VPS36 (Vacuolar protein-sorting-associated protein 36) in Homo sapiens [Q86VN1] (entries 1 to 201 of 604)

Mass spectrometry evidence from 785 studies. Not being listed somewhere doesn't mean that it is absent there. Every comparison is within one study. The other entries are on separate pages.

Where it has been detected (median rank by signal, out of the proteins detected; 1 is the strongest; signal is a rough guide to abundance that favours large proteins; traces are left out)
* kidney tubules — #880 of 5000 (1 study)
* cultured adipocytes — #1100 of 6000 (1 study)
* brain organoids (Homo sapiens with Oropouche virus) — #1000 of 5200 (1 study)
* SW1463 cells — #1300 of 8600 (1 study)
* colon goblet cells — #1300 of 6800 (1 study)
* coronary artery smooth muscle cells — #980 of 3800 (1 study)
* exocrine pancreas — #1300 of 5800 (2 studies, 1200 to 1400)
* urothelial cells — #1600 of 7500 (1 study)
* urothelial cells (Homo sapiens with BK polyomavirus) — #1600 of 7500 (1 study)
* epidermis — #990 of 2600 (1 study)
* A549-ACE2 cells (Homo sapiens with Severe acute respiratory syndrome coronavirus 2) — #1500 of 6300 (1 study)
* kidney tubulointerstitium — #1600 of 6800 (1 study)
* CHP-212 cells — #870 of 1900 (1 study)
* iPSC-derived dopaminergic neurons — #1900 of 8800 (1 study)
* A549-ACE2 cells — #1600 of 6300 (1 study)
* lentoid bodies — #1900 of 8700 (1 study)
* transplanted colon organoids — #1400 of 4700 (1 study)
* OCI-Ly1 cells — #1900 of 7900 (1 study)
* Purkinje cells — #1200 of 3400 (1 study)
* pancreatic islets — #1600 of 5800 (2 studies, 1400 to 1800)
* bone marrow plasma cells — #1600 of 5900 (1 study)
* colorectal cancer organoids — #1700 of 6200 (3 studies, 1600 to 2100)
* renal proximal tubular epithelial cells (Homo sapiens with BK polyomavirus) — #1900 of 7500 (1 study)
* medulloblastoma tumor — #2000 of 8300 (1 study)
* colon organoids — #1900 of 7500 (1 study)
* stratum corneum — #1300 of 3500 (1 study)
* U1 cells (Homo sapiens with Human immunodeficiency virus 1) — #1800 of 6400 (1 study)
* RMG-1 cells — #1100 of 2500 (1 study)
* renal proximal tubular epithelial cells — #1900 of 7500 (1 study)
* blood — #1300 of 3400 (1 study)
* NCI-H1568 cells — #1900 of 7200 (1 study)
* LP-1 cells — #2100 of 8100 (1 study)
* skin organoid epidermis — #1900 of 7100 (1 study)
* OPM-2 cells — #2100 of 8100 (1 study)
* BT-549 cells — #1900 of 7000 (3 studies, 1500 to 3100)
* melanoma — #2000 of 7300 (3 studies, 1800 to 2700)
* THP-1 macrophages (Homo sapiens with Vaccinia virus) — #2000 of 7200 (1 study)
* iPSC-derived neurons — #1900 of 6900 (5 studies, 1700 to 2800)
* lung adenocarcinoma cells — #2000 of 7100 (2 studies, 1200 to 2800)
* iPSC-derived microglia — #1900 of 6500 (3 studies, 1500 to 2900)
* Caco-2 cells — #1700 of 5200 (5 studies, 1600 to 3200)
* mammary epithelial and breast cancer cell lines — #1600 of 4300 (1 study)
* induced neurons — #2100 of 7600 (3 studies, 1100 to 2300)
* medulloblastoma — #2100 of 7700 (2 studies, 1900 to 2300)
* SK-MEL-28 cells — #2500 of 11000 (1 study)
* jejunal enterocytes — #1900 of 6200 (1 study)
* organotypic epidermis — #2000 of 6700 (1 study)
* THP-1 cells (Homo sapiens with Semliki Forest virus) — #1700 of 4900 (1 study)
* KCNR cells — #2300 of 8700 (1 study)
* placenta barrier model — #2000 of 7000 (1 study)
* iPSC-derived neuronal cells — #2100 of 7600 (1 study)
* right atrium — #1800 of 5200 (2 studies, 1500 to 2100)
* THP-1 cells — #1800 of 5500 (14 studies, middle half 1600 to 2400)
* tear fluid — #1400 of 3100 (4 studies, 780 to 1400)
* intermediate monocytes — #1600 of 4100 (1 study)
* NCI-H23 cells — #1900 of 6100 (2 studies, 1700 to 2100)
* D283 Med cells — #2400 of 9600 (1 study)
* midbrain organoids — #2000 of 6300 (1 study)
* MO3.13 cells — #1200 of 2400 (2 studies, 970 to 1500)
* Flp-In 293 cells — #2200 of 7700 (1 study)
* skeletal muscle fibers — #1400 of 3200 (1 study)
* pancreas — #1700 of 4500 (5 studies, 1400 to 1900)
* NB1 cells — #2300 of 8300 (2 studies, 1700 to 2800)
* microglia — #2100 of 7200 (1 study)
* esophagus — #1900 of 5900 (2 studies, 1700 to 2200)
* cultured breast cell line — #2100 of 6900 (1 study)
* H1299 cells — #2200 of 7500 (2 studies, 2000 to 2400)
* Mast97 cells — #2400 of 8700 (1 study)
* left atrium — #1800 of 5300 (1 study)
* BeWo b30 cells — #1500 of 3400 (1 study)
* peripheral blood mononuclear cells — #2000 of 6100 (4 studies, 1600 to 3000)
* U-937 cells — #2000 of 6100 (4 studies, 1600 to 3000)
* pancreatic neuroendocrine neoplasm — #2100 of 7000 (1 study)
* leukemic stem/progenitor cells — #2300 of 7800 (1 study)
* trophectoderm-like cells — #2400 of 8600 (1 study)
* patient-derived tumoroids — #2100 of 6600 (1 study)
* 2-cell embryo — #2000 of 6100 (1 study)
* prostate cancer cells — #2500 of 9600 (1 study)
* telencephalic organoids — #2000 of 5900 (1 study)
* exocrine pancreas parenchyma — #2000 of 5900 (1 study)
* KBM-7 cells — #2300 of 7500 (1 study)
* synovial membrane — #2200 of 7000 (1 study)
* jejunal mucosa — #2100 of 6400 (1 study)
* kidney tubular epithelial cells — #2500 of 9200 (1 study)
* mobilized peripheral blood CD34+ cells — #2400 of 8300 (1 study)
* THP-1 macrophages — #1800 of 4800 (8 studies, middle half 1600 to 2100)
* liver spheroids — #2000 of 5900 (1 study)
* cervical squamous cell carcinoma cells — #2100 of 6300 (1 study)
* iPSC-derived cardioids — #1800 of 4600 (1 study)
* AML blasts — #2000 of 5800 (2 studies, 1500 to 2600)
* lymphoma cell lines — #2500 of 9100 (1 study)
* brain — #2100 of 6300 (1 study)
* Ewing sarcoma xenograft tumors (Homo sapiens with Mus musculus) — #2000 of 5600 (1 study)
* heart left ventricle — #2000 of 5500 (3 studies, 1500 to 2400)
* LS180 cells — #2800 of 11000 (1 study)
* MFM223 and MDA-MB-231 cells — #2200 of 6900 (1 study)
* Huh7 cells (Homo sapiens with MERS coronavirus) — #2200 of 6900 (1 study)
* iPSC-derived neural cells — #2500 of 8300 (1 study)
* nasal mucosa — #1700 of 4000 (1 study)
* SNU-C5 cells (Homo sapiens with Escherichia coli) — #2600 of 9100 (1 study)
* Jurkat cells — #2200 of 6500 (14 studies, middle half 1800 to 2600)
* CD8+ CAR-T cells — #2200 of 6400 (1 study)
* skin tumor — #2200 of 6500 (1 study)
* HL-60 cells — #2100 of 5500 (4 studies, 1300 to 2400)
* HFFF2 cells — #2300 of 6700 (1 study)
* HCT-15 cells — #2000 of 5400 (1 study)
* hESC-derived organoids — #2300 of 7200 (1 study)
* soleus muscle — #1900 of 4700 (2 studies)
* MCF7 and T47D cells — #2400 of 7400 (1 study)
* pancreatic β-like cell spheroids — #1400 of 2400 (1 study)
* ML-2 cells — #2100 of 5800 (1 study)
* rectal cancer — #1800 of 4000 (1 study)
* JJN-3 cells — #2600 of 8400 (1 study)
* VL-17A cells — #2200 of 6100 (1 study)
* HFFF-TERT fibroblasts (Homo sapiens with Human betaherpesvirus 5) — #2400 of 7000 (2 studies)
* MAST109 cells — #2700 of 8700 (1 study)
* fibroblasts (Homo sapiens with human cytomegalovirus) — #2400 of 6600 (1 study)
* colorectal adenoma — #2100 of 5200 (2 studies, 1400 to 2800)
* neural stem cells — #2700 of 8400 (2 studies, 2300 to 3000)
* luminal progenitor cells — #2200 of 5800 (1 study)
* cholangiocytes — #2500 of 7500 (1 study)
* DU145 cells — #2300 of 6200 (2 studies, 2200 to 2400)
* BE(2)-C cells — #2500 of 7400 (1 study)
* sperm — #2400 of 6800 (2 studies, 1900 to 2900)
* iPSC-derived macrophages — #2000 of 4500 (4 studies, 1600 to 6100)
* fibroblasts (Homo sapiens with Murine respirovirus) — #2500 of 7300 (1 study)
* kidney — #1900 of 4200 (4 studies, 1800 to 2800)
* SW620 cells — #2400 of 6800 (3 studies, 2000 to 3200)
* Burkitt lymphoma tumor — #2100 of 4900 (1 study)
* Calu-3 cells (Homo sapiens with Severe acute respiratory syndrome coronavirus 2) — #2600 of 7400 (4 studies, 1900 to 3500)
* JeKo-1 cells — #2200 of 5500 (1 study)
* SH-SY5Y cells — #2600 of 7500 (12 studies, middle half 2300 to 3200)
* hippocampus — #2200 of 5300 (1 study)
* SNU-C5 cells — #2700 of 8000 (1 study)
* HEK293T cells (Homo sapiens with Severe acute respiratory syndrome coronavirus 2) — #2200 of 5200 (1 study)
* cortical organoids — #2100 of 4900 (4 studies, 1900 to 3200)
* Flp-In T-REx 293 cells — #2700 of 8300 (1 study)
* cartilage chondrocytes — #1700 of 3100 (1 study)
* LOUCY cells — #1800 of 3600 (1 study)
* pancreatic tumor — #2700 of 8200 (2 studies, 2600 to 2900)
* mature monocyte-derived dendritic cells (Homo sapiens with human herpesvirus 1) — #1900 of 3800 (1 study)
* SEM cells — #2700 of 8100 (1 study)
* HFFF2 cells (Homo sapiens with Human betaherpesvirus 5) — #2500 of 6800 (1 study)
* WM239A cells — #2600 of 7200 (1 study)
* skeletal muscle — #1700 of 3200 (5 studies, 1400 to 2800)
* 293T cells (Homo sapiens with Severe acute respiratory syndrome coronavirus 2) — #2600 of 7600 (1 study)
* skin fibroblasts — #2000 of 4500 (3 studies, 1700 to 3000)
* colon mucosa — #2100 of 4600 (2 studies, 1800 to 2300)
* monocyte-derived macrophages — #2300 of 5800 (5 studies, 2000 to 4000)
* embryonic stem cells — #2900 of 9000 (3 studies, 2200 to 3500)
* MV4-11 cells — #2500 of 6700 (5 studies, 1800 to 3300)
* U2OS cells — #2600 of 7000 (10 studies, middle half 2400 to 3700)
* MEL202 R625G-DEG cells — #2700 of 7900 (1 study)
* NBL-S cells — #1900 of 3900 (1 study)
* BT-474 cells — #2400 of 6100 (3 studies, 1800 to 3400)
* iPSC-derived cardiac cells — #2600 of 6800 (1 study)
* 293T cells — #2700 of 7600 (1 study)
* sensorimotor cortex — #1800 of 3200 (1 study)
* blood platelets — #1900 of 3700 (2 studies, 1800 to 2000)
* TT cells — #2800 of 8100 (1 study)
* monocytes — #1700 of 2800 (3 studies, 1600 to 2600)
* iPSC-derived cardiomyocytes — #2400 of 6100 (6 studies, 1700 to 4100)
* stem cell-derived cardiomyocyte aggregates — #2000 of 4000 (1 study)
* iPSC-derived astrocytes — #2600 of 6900 (3 studies, 2100 to 2800)
* T cells — #2200 of 5100 (3 studies, 1800 to 3000)
* monocytes (Homo sapiens with Zika virus) — #1700 of 2800 (1 study)
* interventricular septum — #2300 of 5400 (1 study)
* HT-29 cells — #2900 of 8300 (4 studies, 1400 to 3100)
* HFFF-TERT fibroblasts — #2600 of 6900 (2 studies, 2500 to 2700)
* honeycomb cyst airway — #1900 of 3500 (1 study)
* TEX cells — #2600 of 6800 (1 study)
* GP2d cells — #2500 of 6200 (1 study)
* foreskin fibroblasts — #2700 of 7200 (1 study)
* gingival crevicular fluid (Homo sapiens with microbial community) — #1600 of 2500 (1 study)
* vertebra bone marrow — #2300 of 5400 (1 study)
* intestinal organoid monolayers (Homo sapiens with microbial community) — #2500 of 6300 (1 study)
* mesangial cells — #2600 of 6800 (1 study)
* giant cell tumor of bone cells — #2700 of 7000 (1 study)
* breast tumor — #2200 of 4700 (4 studies, 1400 to 2300)
* iPSC-derived midbrain dopaminergic neurons — #2600 of 6800 (2 studies, 2300 to 2900)
* HFFF-TERT fibroblasts (Homo sapiens with Vaccinia virus) — #2700 of 6900 (2 studies, 2500 to 2800)
* metastatic pancreatic ductal adenocarcinoma tumor — #2700 of 7000 (1 study)
* carotid atherosclerotic plaque — #2100 of 4400 (1 study)
* germinal vesicle oocytes — #2500 of 6000 (1 study)
* 22Rv1 cells — #2600 of 6300 (4 studies, 920 to 3200)
* macrophages — #1900 of 3600 (2 studies, 1600 to 2300)
* primary hepatocytes — #2400 of 5400 (2 studies, 2200 to 2500)
* blood neutrophils — #2000 of 4000 (7 studies, 190 to 2400)
* pancreatic stroma — #2400 of 5300 (1 study)
* choroid plexus organoids — #2600 of 6300 (1 study)
* iPSC-derived myoblasts — #2400 of 5700 (1 study)
* SIG-M5 cells — #2500 of 5800 (1 study)
* OKF6/TERT1 cells — #2100 of 4100 (1 study)
* bone marrow mesenchymal stem cells — #2700 of 7100 (1 study)
* liver metastasis — #2700 of 7000 (1 study)
* MKL-1 cells (Homo sapiens with Merkel cell polyomavirus) — #2000 of 3900 (1 study)
* prefrontal cortex — #3000 of 8500 (1 study)
* osteoblasts — #2700 of 7100 (1 study)
* IMR-32 cells — #1800 of 3200 (1 study)
* left ventricle — #2300 of 5000 (5 studies, 1700 to 2800)
* adrenal gland — #2700 of 6900 (2 studies, 2500 to 3000)